**Proteome of whole adult Caenorhabditis elegans on vehicle at day 4 of adulthood (rows 1–196 of 3541)**

Whole adult C. elegans hermaphrodites were kept on vehicle (DMSO) and collected on day 4 of adulthood. They were the control arm of a study testing whether ergothioneine improves healthspan. Ergothioneine is a sulfur-containing compound that animals get from fungi and bacteria in the diet. Proteins were measured label-free on a timsTOF instrument.

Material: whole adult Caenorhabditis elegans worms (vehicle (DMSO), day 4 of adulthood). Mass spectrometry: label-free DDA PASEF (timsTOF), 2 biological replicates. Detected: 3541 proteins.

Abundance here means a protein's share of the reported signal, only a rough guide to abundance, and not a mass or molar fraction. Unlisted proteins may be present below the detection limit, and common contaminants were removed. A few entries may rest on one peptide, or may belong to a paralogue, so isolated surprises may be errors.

Gene	Protein	Abundance (%)
eef-1A.1	Elongation factor 1-alpha	2.4
far-2	Fatty-acid and retinol-binding protein 2	1.7
vit-2	Vitellogenin-2	1.6
vit-6	Vitellogenin-6	1.6
vit-5	Vitellogenin-5	1.5
ahcy-1	Adenosylhomocysteinase	0.95
atp-2	ATP synthase subunit beta, mitochondrial	0.86
sip-1	Stress-induced protein 1	0.79
srlf-1	SXP/RAL-2 family protein Ani s 5-like cation-binding domain-containing protein	0.64
F46H5.3	Probable arginine kinase F46H5.3	0.64
aldo-2	Fructose-bisphosphate aldolase 2	0.63
mdh-2	Malate dehydrogenase, mitochondrial	0.63
rplp-0	Large ribosomal subunit protein uL10	0.58
rpl-4	Large ribosomal subunit protein uL4	0.56
atp-1	ATP synthase subunit alpha, mitochondrial	0.56
rpl-5	Large ribosomal subunit protein uL18	0.55
rps-0	Small ribosomal subunit protein uS2	0.54
far-1	Fatty-acid and retinol-binding protein 1	0.53
rpl-13	Large ribosomal subunit protein eL13	0.52
vit-3	Vitellogenin-3	0.52
ech-6	Probable enoyl-CoA hydratase, mitochondrial	0.49
rpl-17	Large ribosomal subunit protein uL22	0.47
gdh-1	Glutamate dehydrogenase	0.47
rplp-2.1	Large ribosomal subunit protein P2	0.46
rps-5	Small ribosomal subunit protein uS7	0.46
rps-12	Small ribosomal subunit protein eS12	0.46
perm-4	PERMeable eggshell	0.44
rps-7	Small ribosomal subunit protein eS7	0.43
rpl-6	Large ribosomal subunit protein eL6	0.43
rpl-18	Large ribosomal subunit protein eL18	0.42
rps-10	Plectin/eS10 N-terminal domain-containing protein	0.41
rps-4	Small ribosomal subunit protein eS4	0.4
lec-6	Galectin	0.39
unc-54	Myosin-4	0.38
rpl-8	Large ribosomal subunit protein uL2	0.38
ant-1.1	ADP/ATP translocase	0.38
eef-2	Elongation factor 2	0.38
alh-8	Probable methylmalonate-semialdehyde/malonate-semialdehyde dehydrogenase [acylating], mitochondrial	0.37
cyn-7	Peptidyl-prolyl cis-trans isomerase 7	0.36
hsp-1	Heat shock protein hsp-1	0.36
rpl-12	Large ribosomal subunit protein uL11	0.35
hsp-90	Heat shock protein 90	0.35
vdac-1	Probable voltage-dependent anion-selective channel	0.35
rpl-27a	Large ribosomal subunit protein uL15	0.34
CELE_ZC373.2	Secreted protein	0.34
ucr-1	Cytochrome b-c1 complex subunit 1, mitochondrial	0.34
rps-20	Small ribosomal subunit protein uS10	0.34
vit-4	Vitellogenin-4	0.34
rpl-3	Large ribosomal subunit protein uL3	0.33
prdx-2	Peroxiredoxin prdx-2	0.33
rps-3	Small ribosomal subunit protein uS3	0.33
rpl-21	Large ribosomal subunit protein eL21	0.32
rpl-19	Large ribosomal subunit protein eL19	0.32
rplp-1	Large ribosomal subunit protein P1	0.32
lbp-6	Fatty acid-binding protein homolog 6	0.3
rpl-10a	Large ribosomal subunit protein uL1	0.3
car-1	Protein LSM14 homolog car-1	0.3
vig-1	Hyaluronan/mRNA-binding protein domain-containing protein	0.29
enol-1	Enolase	0.29
unc-15	Paramyosin	0.29
tag-180	VWFA domain-containing protein	0.28
rpl-7	Large ribosomal subunit protein uL30	0.28
rpl-7A	Large ribosomal subunit protein eL8	0.28
tkt-1	transketolase	0.28
hphd-1	Hydroxyacid-oxoacid transhydrogenase, mitochondrial	0.28
mpst-3	thiosulfate sulfurtransferase	0.28
mdh-1	Malate dehydrogenase, cytoplasmic	0.28
rpl-27	Large ribosomal subunit protein eL27	0.28
rps-3A	Small ribosomal subunit protein eS1	0.28
rbm-3.2	RRM domain-containing protein	0.28
rps-2	Small ribosomal subunit protein uS5	0.28
rps-18	Small ribosomal subunit protein uS13	0.28
rps-23	Small ribosomal subunit protein uS12	0.28
act-5	Actin	0.27
rps-6	Small ribosomal subunit protein eS6	0.27
rps-8	Small ribosomal subunit protein eS8	0.27
ndk-1	Nucleoside diphosphate kinase	0.27
rps-21	Small ribosomal subunit protein eS21	0.27
rpl-13A	Large ribosomal subunit protein uL13	0.26
rps-19	Small ribosomal subunit protein eS19	0.26
cey-2	CSD domain-containing protein	0.26
rpl-18A	Large ribosomal subunit protein eL20	0.26
cpn-3	Calponin-homology (CH) domain-containing protein	0.26
vha-12	V-type proton ATPase subunit B 1	0.26
vit-1	Vitellogenin-1	0.26
rpl-15	Large ribosomal subunit protein eL15	0.26
rpl-9	Large ribosomal subunit protein uL6	0.26
mlc-3	Myosin, essential light chain	0.26
rack-1	Small ribosomal subunit protein RACK1	0.25
rps-15a	Ribosomal Protein, Small subunit	0.25
rps-24	Small ribosomal subunit protein eS24	0.25
rps-17	Small ribosomal subunit protein eS17	0.25
pck-2	Phosphoenolpyruvate carboxykinase [GTP]	0.25
rpl-23A.2	Large ribosomal subunit protein uL23B	0.25
rps-11	Small ribosomal subunit protein uS17	0.24
rps-16	Small ribosomal subunit protein uS9	0.24
acaa-2	3-ketoacyl-CoA thiolase, mitochondrial	0.24
anc-1	Calponin-homology (CH) domain-containing protein	0.24
tct-1	Translationally-controlled tumor protein homolog	0.24
C39D10.7	Chitin-binding type-2 domain-containing protein	0.24
rpl-22	Large ribosomal subunit protein eL22	0.23
par-5	14-3-3-like protein 1	0.23
pdi-3	Protein disulfide-isomerase	0.23
rpl-14	Large ribosomal subunit protein eL14	0.23
ule-3	Uterine Lumin Expressed/locailized	0.22
cpl-1	Cathepsin L-like	0.22
rpl-37A	Large ribosomal subunit protein eL43	0.22
rps-14	Small ribosomal subunit protein uS11	0.21
F37C4.5	Protein F37C4.5	0.21
cgh-1	ATP-dependent RNA helicase cgh-1	0.21
nap-1	Nucleosome assembly protein 1-like 1	0.21
ttn-1	Titin homolog	0.21
rps-27	Small ribosomal subunit protein eS27	0.2
kat-1	Acetyl-CoA acetyltransferase homolog, mitochondrial	0.2
icd-1	Transcription factor BTF3 homolog	0.2
CELE_Y69A2AR.18	F-ATPase gamma subunit	0.2
rps-9	Small ribosomal subunit protein uS4	0.2
crt-1	Calreticulin	0.19
ttr-51	Transthyretin-like family protein	0.19
gta-1	Probable 4-aminobutyrate aminotransferase, mitochondrial	0.19
rpl-34	Large ribosomal subunit protein eL34	0.18
aco-2	Probable aconitate hydratase, mitochondrial	0.18
CELE_Y57G7A.1	Secreted protein	0.18
acdh-1	Short/branched chain specific acyl-CoA dehydrogenase, mitochondrial	0.18
pfn-1	Profilin-1	0.18
eef-1G	Probable elongation factor 1-gamma	0.18
vha-8	V-type proton ATPase subunit E	0.18
his-1	Histone H4	0.18
rpl-35	Large ribosomal subunit protein uL29	0.17
asp-6	Aspartic protease 6	0.17
rpl-24	Large ribosomal subunit protein eL24	0.17
rps-15	Small ribosomal subunit protein uS19	0.17
T20B12.7	Anamorsin homolog	0.17
atp-5	ATP synthase subunit d, mitochondrial	0.17
pmt-2	Phosphoethanolamine N-methyltransferase 2	0.17
hsp-60	Chaperonin homolog Hsp-60, mitochondrial	0.17
rpl-10L	Large ribosomal subunit protein uL16	0.17
msra-1	peptide-methionine (S)-S-oxide reductase	0.17
vha-13	V-type proton ATPase catalytic subunit A	0.16
rpl-32	60S ribosomal protein L32	0.16
unc-87	Protein unc-87	0.16
rpl-30	Large ribosomal subunit protein eL30	0.16
nol-14	Nucleolar protein 14	0.16
rpl-36	Large ribosomal subunit protein eL36	0.15
mel-32	Serine hydroxymethyltransferase	0.15
icd-2	Nascent polypeptide-associated complex subunit alpha	0.15
daf-41	Co-chaperone protein daf-41	0.15
ftn-2	Ferritin	0.15
rps-25	Small ribosomal subunit protein eS25	0.14
pdi-2	Protein disulfide-isomerase 2	0.14
sams-1	Probable S-adenosylmethionine synthase 1	0.14
pdi-1	Protein disulfide-isomerase 1	0.14
F27D4.1	Probable electron transfer flavoprotein subunit alpha, mitochondrial	0.14
atp-3	Oligomycin sensitivity conferral protein	0.14
gfm-1	Elongation factor G, mitochondrial	0.14
tsn-1	Staphylococcal nuclease domain-containing protein 1	0.14
adk-1	Adenosine kinase	0.14
acs-4	long-chain-fatty-acid--CoA ligase	0.14
hsp-6	Heat shock protein hsp-6	0.14
dim-1	Disorganized muscle protein 1	0.13
alh-9	Putative aldehyde dehydrogenase family 7 member A1 homolog	0.13
mup-4	Transmembrane matrix receptor MUP-4	0.13
atp-4	ATP synthase-coupling factor 6, mitochondrial	0.13
rps-27A	Ubiquitin-like protein 1-ribosomal protein eS31 fusion protein	0.13
srlf-7	SXP/RAL-2 family protein Ani s 5-like cation-binding domain-containing protein	0.13
cey-3	CSD domain-containing protein	0.13
acp-6	Histidine phosphatase family protein	0.13
vha-10	Probable V-type proton ATPase subunit G	0.13
rps-26	Small ribosomal subunit protein eS26	0.13
rps-29	Small ribosomal subunit protein uS14	0.13
tba-2	Tubulin alpha-2 chain	0.13
rps-13	Small ribosomal subunit protein uS15	0.13
acer-1	Acetyl-CoA hydrolase	0.13
sod-1	Superoxide dismutase [Cu-Zn]	0.13
CELE_Y22D7AL.10	10 kDa heat shock protein, mitochondrial	0.13
idh-1	Isocitrate dehydrogenase [NADP]	0.13
F01G4.6	Phosphate carrier protein, mitochondrial	0.13
ule-5	Uterine Lumin Expressed/locailized	0.13
perm-2	Secreted protein	0.13
rps-28	Small ribosomal subunit protein eS28	0.12
hach-1	3-hydroxyisobutyryl-CoA hydrolase, mitochondrial	0.12
pud-2.1	Up-regulated in Daf-2 domain-containing protein	0.12
rpl-26	Large ribosomal subunit protein uL24	0.12
pcbd-1	Putative pterin-4-alpha-carbinolamine dehydratase	0.12
fib-1	rRNA 2'-O-methyltransferase fibrillarin	0.12
lbp-2	Fatty acid-binding protein homolog 2	0.12
clik-1	Calponin-like protein OV9M	0.12
dld-1	Dihydrolipoyl dehydrogenase, mitochondrial	0.12
oatr-1	Probable ornithine aminotransferase, mitochondrial	0.12
F08B12.4	Uncharacterized protein F08B12.4	0.12
try-14	Peptidase S1 domain-containing protein	0.12
rpl-35A	Large ribosomal subunit protein eL33	0.12
rpl-31	Large ribosomal subunit protein eL31	0.12
CELE_W08E12.7	Peptidase M24 domain-containing protein	0.12
ule-4	UPF0375 protein ule-4	0.12
F53E2.2	Actin-depolymerizing factor 1, isoforms a/b	0.12

Yolk proteins (vitellogenins vit-2, vit-5 and vit-6) are among the most abundant proteins, which is expected for hermaphrodites that are still reproducing. They are made in the intestine and passed to oocytes. Translation elongation factors, many ribosomal proteins, mitochondrial ATP synthase subunits and the muscle myosin unc-54 make up much of the rest of the top.